== TMEM254 (Uncharacterized protein), Cavia porcellus ==

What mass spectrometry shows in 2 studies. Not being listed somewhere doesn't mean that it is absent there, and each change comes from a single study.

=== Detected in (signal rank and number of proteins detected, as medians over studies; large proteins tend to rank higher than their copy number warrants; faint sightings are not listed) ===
• sclera  rank 3300 of 6100 (1 study)
• choroid  rank 3600 of 6700 (1 study)

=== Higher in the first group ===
• aortic constriction plus isoproterenol heart failure vs sham control — left ventricle free wall of guinea pig hearts — 1.5x (n=4)